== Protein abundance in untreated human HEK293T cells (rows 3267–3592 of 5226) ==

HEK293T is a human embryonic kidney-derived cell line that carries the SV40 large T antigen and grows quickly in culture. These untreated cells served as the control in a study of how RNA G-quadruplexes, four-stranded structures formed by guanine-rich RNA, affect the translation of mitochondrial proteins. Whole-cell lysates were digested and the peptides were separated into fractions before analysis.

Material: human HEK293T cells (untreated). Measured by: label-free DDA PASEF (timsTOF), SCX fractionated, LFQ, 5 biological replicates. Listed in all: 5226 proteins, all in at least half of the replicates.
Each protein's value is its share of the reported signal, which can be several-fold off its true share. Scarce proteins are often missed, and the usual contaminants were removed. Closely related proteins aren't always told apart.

CHD7 (Chromodomain-helicase-DNA-binding protein 7): 26 ppm; EDRF1 (Erythroid differentiation-related factor 1): 26 ppm; DGCR8 (Microprocessor complex subunit DGCR8): 26 ppm; PDPR (Pyruvate dehydrogenase phosphatase regulatory subunit, mitochondrial): 26 ppm; AARSD1 (Alanyl-tRNA editing protein Aarsd1): 26 ppm; MTMR2 (Phosphatidylinositol-3,5-bisphosphate 3-phosphatase MTMR2): 26 ppm; RELA (Transcription factor p65): 26 ppm; SAP30BP (SAP30-binding protein): 26 ppm; UBXN7 (UBX domain-containing protein 7): 26 ppm; RRP7A (Ribosomal RNA-processing protein 7 homolog A): 26 ppm; DUSP12 (Dual specificity protein phosphatase 12): 26 ppm; MPRIP (Myosin phosphatase Rho-interacting protein): 26 ppm.
EIF4E2 (Eukaryotic translation initiation factor 4E type 2): 26 ppm; CC2D1A (Coiled-coil and C2 domain-containing protein 1A): 26 ppm; MAP3K7 (Mitogen-activated protein kinase kinase kinase 7): 26 ppm; RPLP1 (Large ribosomal subunit protein P1): 26 ppm; CCDC117 (Coiled-coil domain-containing protein 117): 26 ppm, found in 3 of 5; LCLAT1 (Lysocardiolipin acyltransferase 1): 26 ppm, found in 4 of 5; ERI3 (ERI1 exoribonuclease 3): 26 ppm, found in 4 of 5; FUCA1 (Tissue alpha-L-fucosidase): 26 ppm; CDCA8 (Borealin): 26 ppm; STX4 (Syntaxin-4): 26 ppm; PSME4 (Proteasome activator complex subunit 4): 26 ppm; HSPG2 (Basement membrane-specific heparan sulfate proteoglycan core protein): 26 ppm, found in 4 of 5.
NRDC (Nardilysin): 26 ppm; PPP2R1B (Serine/threonine-protein phosphatase 2A 65 kDa regulatory subunit A beta isoform): 25 ppm; SSU72 (RNA polymerase II subunit A C-terminal domain phosphatase SSU72): 25 ppm; CEP41 (Centrosomal protein of 41 kDa): 25 ppm; MSH3 (DNA mismatch repair protein Msh3): 25 ppm; CNOT10 (CCR4-NOT transcription complex subunit 10): 25 ppm; DHRS1 (Dehydrogenase/reductase SDR family member 1): 25 ppm; NME7 (Nucleoside diphosphate kinase homolog 7): 25 ppm; SH3GLB1 (Endophilin-B1): 25 ppm; CNNM4 (Metal transporter CNNM4): 25 ppm; ANKHD1 (Ankyrin repeat and KH domain-containing protein 1): 25 ppm; RAB9A (Ras-related protein Rab-9A): 25 ppm.
SCYL2 (SCY1-like protein 2): 25 ppm; NUDCD2 (NudC domain-containing protein 2): 25 ppm; CAMSAP2 (Calmodulin-regulated spectrin-associated protein 2): 25 ppm; ITPRID2 (Protein ITPRID2): 25 ppm; TRMT2A (tRNA (uracil-5-)-methyltransferase homolog A): 25 ppm; CCDC9 (Coiled-coil domain-containing protein 9): 25 ppm; WDR41 (WD repeat-containing protein 41): 25 ppm; DSC2 (Desmocollin-2): 25 ppm; TARBP2 (RISC-loading complex subunit TARBP2): 25 ppm; EIF4A2 (Eukaryotic initiation factor 4A-II): 25 ppm; RNF126 (E3 ubiquitin-protein ligase RNF126): 25 ppm; COG1 (Conserved oligomeric Golgi complex subunit 1): 25 ppm.
CUX1 (Homeobox protein cut-like 1): 25 ppm; CDC45 (Cell division control protein 45 homolog): 25 ppm; GOLIM4 (Golgi integral membrane protein 4): 25 ppm; CTH (Cystathionine gamma-lyase): 25 ppm; PPM1A (Protein phosphatase 1A): 25 ppm; ATL3 (Atlastin-3): 25 ppm; ATAD2 (ATPase family AAA domain-containing protein 2): 25 ppm; PHF8 (Histone lysine demethylase PHF8): 25 ppm; ESS2 (Splicing factor ESS-2 homolog): 25 ppm; IFT25 (Intraflagellar transport protein 25 homolog): 25 ppm; CENPF (Centromere protein F): 25 ppm; UBTD2 (Ubiquitin domain-containing protein 2): 25 ppm.
CDK5RAP2 (CDK5 regulatory subunit-associated protein 2): 25 ppm; LSR (Lipolysis-stimulated lipoprotein receptor): 25 ppm; PANK2 (Pantothenate kinase 2, mitochondrial): 25 ppm; NEFL (Neurofilament light polypeptide): 25 ppm; MRPL9 (Large ribosomal subunit protein bL9m): 25 ppm; BLOC1S2 (Biogenesis of lysosome-related organelles complex 1 subunit 2): 25 ppm, found in 4 of 5; TERF1 (Telomeric repeat-binding factor 1): 25 ppm, found in 3 of 5; AMPD2 (AMP deaminase 2): 25 ppm; PDCD6 (Programmed cell death protein 6): 25 ppm; PEX3 (Peroxisomal biogenesis factor 3): 25 ppm; MTR (Methionine synthase): 25 ppm; MRPL2 (Large ribosomal subunit protein uL2m): 25 ppm.
EBP (3-beta-hydroxysteroid-Delta(8),Delta(7)-isomerase): 25 ppm, found in 3 of 5; ARNT (Aryl hydrocarbon receptor nuclear translocator): 25 ppm; TANGO6 (Transport and Golgi organization protein 6 homolog): 25 ppm; AP3M1 (AP-3 complex subunit mu-1): 25 ppm; NDUFS4 (NADH dehydrogenase [ubiquinone] iron-sulfur protein 4, mitochondrial): 25 ppm; FARP2 (FERM, ARHGEF and pleckstrin domain-containing protein 2): 24 ppm, found in 4 of 5; STEEP1 (STING ER exit protein): 24 ppm; ZHX2 (Zinc fingers and homeoboxes protein 2): 24 ppm, found in 4 of 5; CNOT11 (CCR4-NOT transcription complex subunit 11): 24 ppm; SRA1 (Steroid receptor RNA activator 1): 24 ppm, found in 4 of 5; SOAT1 (Sterol O-acyltransferase 1): 24 ppm; RAB11FIP1 (Rab11 family-interacting protein 1): 24 ppm.
AATF (Protein AATF): 24 ppm; ANAPC7 (Anaphase-promoting complex subunit 7): 24 ppm; GCFC2 (Intron Large complex component GCFC2): 24 ppm; CEP131 (Centrosomal protein of 131 kDa): 24 ppm; MRPL28 (Large ribosomal subunit protein bL28m): 24 ppm; GFM2 (Ribosome-releasing factor 2, mitochondrial): 24 ppm; IBA57 (Iron-sulfur cluster assembly factor IBA57, mitochondrial): 24 ppm; EPHA7 (Ephrin type-A receptor 7): 24 ppm, found in 4 of 5; ZMYM2 (Zinc finger MYM-type protein 2): 24 ppm; ESPL1 (Separin): 24 ppm, found in 4 of 5; LIN7C (Protein lin-7 homolog C): 24 ppm; SKIC3 (Superkiller complex protein 3): 24 ppm.
COQ5 (2-methoxy-6-polyprenyl-1,4-benzoquinol methylase, mitochondrial): 24 ppm; GLDC (Glycine dehydrogenase (decarboxylating), mitochondrial): 24 ppm; EXOC6 (Exocyst complex component 6): 24 ppm; GOPC (Golgi-associated PDZ and coiled-coil motif-containing protein): 24 ppm; MPG (DNA-3-methyladenine glycosylase): 24 ppm; DCUN1D5 (DCN1-like protein 5): 24 ppm; ZNF644 (Zinc finger protein 644): 24 ppm; VPS53 (Vacuolar protein sorting-associated protein 53 homolog): 24 ppm; AMFR (E3 ubiquitin-protein ligase AMFR): 24 ppm; RBM5 (RNA-binding protein 5): 24 ppm; MMTAG2 (Multiple myeloma tumor-associated protein 2): 24 ppm; CTDP1 (RNA polymerase II subunit A C-terminal domain phosphatase): 24 ppm.
AKAP9 (A-kinase anchor protein 9): 24 ppm; GOLGA2 (Golgin subfamily A member 2): 24 ppm; TLN2 (Talin-2): 24 ppm; RABL3 (Rab-like protein 3): 24 ppm; TBP (TATA-box-binding protein): 24 ppm; SMC5 (Structural maintenance of chromosomes protein 5): 24 ppm; RBPJ (Recombining binding protein suppressor of hairless): 24 ppm; NUP42 (Nucleoporin NUP42): 24 ppm; HGS (Hepatocyte growth factor-regulated tyrosine kinase substrate): 24 ppm; PSAP (Prosaposin): 24 ppm; BCR (Breakpoint cluster region protein): 24 ppm; LEO1 (RNA polymerase-associated protein LEO1): 24 ppm.
SPAG5 (Sperm-associated antigen 5): 24 ppm; ARMC1 (Armadillo repeat-containing protein 1): 24 ppm; CDKAL1 (Threonylcarbamoyladenosine tRNA methylthiotransferase): 24 ppm; BCL2L13 (Bcl-2-like protein 13): 24 ppm; JAGN1 (Protein jagunal homolog 1): 24 ppm; ARHGAP1 (Rho GTPase-activating protein 1): 24 ppm; KMT2B (Histone-lysine N-methyltransferase 2B): 24 ppm; PINX1 (PIN2/TERF1-interacting telomerase inhibitor 1): 24 ppm; MORC3 (MORC family CW-type zinc finger protein 3): 24 ppm; VPS52 (Vacuolar protein sorting-associated protein 52 homolog): 24 ppm; POU3F2 (POU domain, class 3, transcription factor 2): 24 ppm; ZFHX4 (Zinc finger homeobox protein 4): 24 ppm.
SCRN3 (Secernin-3): 24 ppm; MON2 (Protein MON2 homolog): 24 ppm; RB1 (Retinoblastoma-associated protein): 24 ppm; LYRM7 (Complex III assembly factor LYRM7): 24 ppm; RIPK1 (Receptor-interacting serine/threonine-protein kinase 1): 24 ppm; NCAPG2 (Condensin-2 complex subunit G2): 24 ppm; PAK1 (Serine/threonine-protein kinase PAK 1): 24 ppm; NECAP1 (Adaptin ear-binding coat-associated protein 1): 24 ppm; MFF (Mitochondrial fission factor): 24 ppm; NOL7 (U3 small nucleolar RNA-associated protein NOL7): 24 ppm, found in 4 of 5; PIP4K2B (Phosphatidylinositol 5-phosphate 4-kinase type-2 beta): 24 ppm; ARID3B (AT-rich interactive domain-containing protein 3B): 24 ppm.
ATG4C (Cysteine protease ATG4C): 24 ppm; AAGAB (Alpha- and gamma-adaptin-binding protein p34): 23 ppm; PAXX (Protein PAXX): 23 ppm; MAP2K4 (Dual specificity mitogen-activated protein kinase kinase 4): 23 ppm; ORC6 (Origin recognition complex subunit 6): 23 ppm; CORO1A (Coronin-1A): 23 ppm; PWWP2A (PWWP domain-containing protein 2A): 23 ppm, found in 4 of 5; PBX2 (Pre-B-cell leukemia transcription factor 2): 23 ppm, found in 3 of 5; TOM1 (Target of Myb1 membrane trafficking protein): 23 ppm; INTS4 (Integrator complex subunit 4): 23 ppm; NCOA2 (Nuclear receptor coactivator 2): 23 ppm; CCDC43 (Coiled-coil domain-containing protein 43): 23 ppm.
NT5C2 (Cytosolic purine 5'-nucleotidase): 23 ppm; RNF10 (E3 ubiquitin-protein ligase RNF10): 23 ppm; COG6 (Conserved oligomeric Golgi complex subunit 6): 23 ppm; XPC (DNA repair protein complementing XP-C cells): 23 ppm; UBE2J1 (Ubiquitin-conjugating enzyme E2 J1): 23 ppm; NCKIPSD (NCK-interacting protein with SH3 domain): 23 ppm; SPDL1 (Protein Spindly): 23 ppm; DNMT3B (DNA (cytosine-5)-methyltransferase 3B): 23 ppm; SPAG7 (Sperm-associated antigen 7): 23 ppm; COASY (Bifunctional coenzyme A synthase): 23 ppm; POLR3A (DNA-directed RNA polymerase III subunit RPC1): 23 ppm; SUN1 (SUN domain-containing protein 1): 23 ppm.
SENP1 (Sentrin-specific protease 1): 23 ppm; ZNF768 (Zinc finger protein 768): 23 ppm, found in 4 of 5; OTUD7B (OTU domain-containing protein 7B): 23 ppm, found in 4 of 5; KIF22 (Kinesin-like protein KIF22): 23 ppm; C2CD5 (C2 domain-containing protein 5): 23 ppm; INTS2 (Integrator complex subunit 2): 23 ppm; IST1 (IST1 homolog): 23 ppm; ARL3 (ADP-ribosylation factor-like protein 3): 23 ppm; STK4 (Serine/threonine-protein kinase 4): 23 ppm; ZPR1 (Zinc finger protein ZPR1): 23 ppm; TTC27 (Tetratricopeptide repeat protein 27): 23 ppm; CSRP2 (Cysteine and glycine-rich protein 2): 23 ppm.
DPH5 (Diphthine methyl ester synthase): 23 ppm; PACSIN3 (Protein kinase C and casein kinase substrate in neurons protein 3): 23 ppm; PUM2 (Pumilio homolog 2): 23 ppm; DTYMK (Thymidylate kinase): 23 ppm; THADA (tRNA (32-2'-O)-methyltransferase regulator THADA): 23 ppm; ARMC8 (Armadillo repeat-containing protein 8): 23 ppm; GPX8 (Probable glutathione peroxidase 8): 23 ppm; ISY1 (Pre-mRNA-splicing factor ISY1 homolog): 23 ppm, found in 3 of 5; SLC33A1 (Acetyl-coenzyme A transporter 1): 23 ppm; NDUFA11 (NADH dehydrogenase [ubiquinone] 1 alpha subcomplex subunit 11): 23 ppm; GTF2H1 (General transcription factor IIH subunit 1): 23 ppm; AFG3L2 (Mitochondrial inner membrane m-AAA protease component AFG3L2): 23 ppm.
ERCC3 (General transcription and DNA repair factor IIH helicase/translocase subunit XPB): 23 ppm; DIMT1 (Dimethyladenosine transferase): 23 ppm; DBT (Lipoamide acyltransferase component of branched-chain alpha-keto acid dehydrogenase complex, mitochondrial): 23 ppm, found in 4 of 5; PDZD8 (PDZ domain-containing protein 8): 23 ppm; TBC1D13 (TBC1 domain family member 13): 23 ppm; MGA (MAX gene-associated protein): 23 ppm; FAM118B (Protein FAM118B): 23 ppm; ARL2 (ADP-ribosylation factor-like protein 2): 23 ppm; EARS2 (Nondiscriminating glutamyl-tRNA synthetase EARS2, mitochondrial): 23 ppm; IMPACT (Protein IMPACT): 23 ppm; MAN1A2 (Mannosyl-oligosaccharide 1,2-alpha-mannosidase IB): 23 ppm; CHURC1 (Protein Churchill): 23 ppm, found in 4 of 5.
C1orf52 (UPF0690 protein C1orf52): 23 ppm, found in 3 of 5; ESRRA (Steroid hormone receptor ERR1): 23 ppm; RNF213 (E3 ubiquitin-protein ligase RNF213): 23 ppm, found in 4 of 5; ENOPH1 (Enolase-phosphatase E1): 23 ppm; BMP2K (BMP-2-inducible protein kinase): 23 ppm; CD63 (CD63 antigen): 23 ppm; DDX59 (Probable ATP-dependent RNA helicase DDX59): 22 ppm; PPT2 (Lysosomal thioesterase PPT2): 22 ppm, found in 4 of 5; TRIM65 (E3 ubiquitin-protein ligase TRIM65): 22 ppm, found in 4 of 5; TUBGCP3 (Gamma-tubulin complex component 3): 22 ppm; PRKAA1 (5'-AMP-activated protein kinase catalytic subunit alpha-1): 22 ppm, found in 4 of 5; BTRC (F-box/WD repeat-containing protein 1A): 22 ppm, found in 4 of 5.
SAAL1 (Protein SAAL1): 22 ppm; SAPCD2 (Suppressor APC domain-containing protein 2): 22 ppm; EXOSC5 (Exosome complex component RRP46): 22 ppm; DYNC2H1 (Cytoplasmic dynein 2 heavy chain 1): 22 ppm; VTI1B (Vesicle transport through interaction with t-SNAREs homolog 1B): 22 ppm; SPECC1 (Cytospin-B): 22 ppm; GGPS1 (Geranylgeranyl pyrophosphate synthase): 22 ppm, found in 4 of 5; WAC (WW domain-containing adapter protein with coiled-coil): 22 ppm; RBM15B (Putative RNA-binding protein 15B): 22 ppm, found in 4 of 5; CTDSP1 (Carboxy-terminal domain RNA polymerase II polypeptide A small phosphatase 1): 22 ppm, found in 4 of 5; RABGGTA (Geranylgeranyl transferase type-2 subunit alpha): 22 ppm; DDX31 (ATP-dependent DNA helicase DDX31): 22 ppm.
CBL (E3 ubiquitin-protein ligase CBL): 22 ppm; SUMF2 (Inactive C-alpha-formylglycine-generating enzyme 2): 22 ppm; MAP2K2 (Dual specificity mitogen-activated protein kinase kinase 2): 22 ppm; TADA2A (Transcriptional adapter 2-alpha): 22 ppm; USP47 (Ubiquitin carboxyl-terminal hydrolase 47): 22 ppm; RAD51 (DNA repair protein RAD51 homolog 1): 22 ppm; CDC20 (Cell division cycle protein 20 homolog): 22 ppm; HOXD13 (Homeobox protein Hox-D13): 22 ppm; PSPH (Phosphoserine phosphatase): 22 ppm; NQO2 (Ribosyldihydronicotinamide dehydrogenase [quinone]): 22 ppm; ASCC2 (Activating signal cointegrator 1 complex subunit 2): 22 ppm; PHACTR4 (Phosphatase and actin regulator 4): 22 ppm.
YIPF6 (Protein YIPF6): 22 ppm; SKA1 (SKA complex subunit 1): 22 ppm; MAP2K7 (Dual specificity mitogen-activated protein kinase kinase 7): 22 ppm, found in 4 of 5; ABI1 (Abl interactor 1): 22 ppm; TFAP2A (Transcription factor AP-2-alpha): 22 ppm; STAM2 (Signal transducing adapter molecule 2): 22 ppm; SLC38A1 (Sodium-coupled neutral amino acid symporter 1): 22 ppm; METTL16 (RNA N(6)-adenosine-methyltransferase METTL16): 22 ppm; PIH1D1 (PIH1 domain-containing protein 1): 22 ppm; RPIA (Ribose-5-phosphate isomerase): 22 ppm; DNAJC17 (DnaJ homolog subfamily C member 17): 22 ppm; ARHGAP21 (Rho GTPase-activating protein 21): 22 ppm.
EP400 (E1A-binding protein p400): 22 ppm; TXNDC16 (Thioredoxin domain-containing protein 16): 22 ppm, found in 4 of 5; CHEK1 (Serine/threonine-protein kinase Chk1): 22 ppm; SRGAP2/SRGAP2B (SLIT-ROBO Rho GTPase-activating protein 2): 22 ppm; METTL15 (12S rRNA N(4)-cytidine methyltransferase METTL15): 22 ppm; THOC5 (THO complex subunit 5): 22 ppm; CCDC51 (Mitochondrial potassium channel): 22 ppm; DST (Dystonin): 22 ppm; MIX23 (Protein MIX23): 22 ppm; CEP55 (Centrosomal protein of 55 kDa): 22 ppm; TBC1D2B (TBC1 domain family member 2B): 22 ppm, found in 4 of 5; PRPF38B (Pre-mRNA-splicing factor 38B): 22 ppm.
GNB4 (Guanine nucleotide-binding protein subunit beta-4): 22 ppm; FNTB (Protein farnesyltransferase subunit beta): 22 ppm, found in 3 of 5; MRPL40 (Large ribosomal subunit protein mL40): 22 ppm; ESYT2 (Extended synaptotagmin-2): 22 ppm; JPT2 (Jupiter microtubule associated homolog 2): 22 ppm; APPL1 (DCC-interacting protein 13-alpha): 22 ppm; NOP53 (Ribosome biogenesis protein NOP53): 22 ppm; LRRC41 (Leucine-rich repeat-containing protein 41): 22 ppm; GLIPR2 (Golgi-associated plant pathogenesis-related protein 1): 22 ppm; DYNC2I2 (Cytoplasmic dynein 2 intermediate chain 2): 22 ppm; MIOS (GATOR2 complex protein MIOS): 22 ppm; HAUS5 (HAUS augmin-like complex subunit 5): 22 ppm.
LAMB1 (Laminin subunit beta-1): 21 ppm; SIRT6 (NAD-dependent protein deacylase sirtuin-6): 21 ppm; EMC7 (Endoplasmic reticulum membrane protein complex subunit 7): 21 ppm; VPS4A (Vacuolar protein sorting-associated protein 4A): 21 ppm; URI1 (Unconventional prefoldin RPB5 interactor 1): 21 ppm; NISCH (Nischarin): 21 ppm; SQLE (Squalene monooxygenase): 21 ppm; MGARP (Protein MGARP): 21 ppm, found in 4 of 5; RUSF1 (RUS family member 1): 21 ppm, found in 3 of 5; SUPT3H (Transcription initiation protein SPT3 homolog): 21 ppm, found in 4 of 5; IKBKG (NF-kappa-B essential modulator): 21 ppm; ATAD5 (ATPase family AAA domain-containing protein 5): 21 ppm.
IRAK1 (Interleukin-1 receptor-associated kinase 1): 21 ppm; PCLAF (PCNA-associated factor): 21 ppm; RPAP1 (RNA polymerase II-associated protein 1): 21 ppm; ODR4 (Protein odr-4 homolog): 21 ppm; WDR4 (tRNA (guanine-N(7)-)-methyltransferase non-catalytic subunit WDR4): 21 ppm; SEC24B (Protein transport protein Sec24B): 21 ppm; ZNF106 (Zinc finger protein 106): 21 ppm; NSMCE3 (Non-structural maintenance of chromosomes element 3 homolog): 21 ppm; TUT7 (Terminal uridylyltransferase 7): 21 ppm; ALDH1A2 (Retinal dehydrogenase 2): 21 ppm; TMT1A (Thiol S-methyltransferase TMT1A): 21 ppm, found in 3 of 5; RFX5 (DNA-binding protein RFX5): 21 ppm.
ANAPC5 (Anaphase-promoting complex subunit 5): 21 ppm; IMP4 (U3 small nucleolar ribonucleoprotein protein IMP4): 21 ppm, found in 4 of 5; GATD1 (Glutamine amidotransferase-like class 1 domain-containing protein 1): 21 ppm; ARPIN (Arpin): 21 ppm; KIF7 (Kinesin-like protein KIF7): 21 ppm; BUB1B (Mitotic checkpoint serine/threonine-protein kinase BUB1 beta): 21 ppm; RREB1 (Ras-responsive element-binding protein 1): 21 ppm; PPP1R12C (Protein phosphatase 1 regulatory subunit 12C): 21 ppm, found in 4 of 5; GATA4 (Transcription factor GATA-4): 21 ppm; MLLT3 (Protein AF-9): 21 ppm, found in 4 of 5; MBD4 (Methyl-CpG-binding domain protein 4): 21 ppm, found in 4 of 5; AASDHPPT (L-aminoadipate-semialdehyde dehydrogenase-phosphopantetheinyl transferase): 21 ppm.
TGS1 (Trimethylguanosine synthase): 21 ppm; KLC4 (Kinesin light chain 4): 21 ppm; PDIA5 (Protein disulfide-isomerase A5): 21 ppm; FAM120B (Constitutive coactivator of peroxisome proliferator-activated receptor gamma): 21 ppm; RAD54L2 (Helicase ARIP4): 21 ppm, found in 4 of 5; PTGFRN (Prostaglandin F2 receptor negative regulator): 21 ppm; ODF2 (Outer dense fiber protein 2): 21 ppm; VPS36 (Vacuolar protein-sorting-associated protein 36): 21 ppm; DMXL1 (DmX-like protein 1): 21 ppm; IWS1 (Protein IWS1 homolog): 21 ppm; BTN2A1 (Butyrophilin subfamily 2 member A1): 21 ppm; STXBP2 (Syntaxin-binding protein 2): 21 ppm.
FAHD2A (Oxaloacetate tautomerase FAHD2A, mitochondrial): 20 ppm; HDHD5 (Haloacid dehalogenase-like hydrolase domain-containing 5): 20 ppm.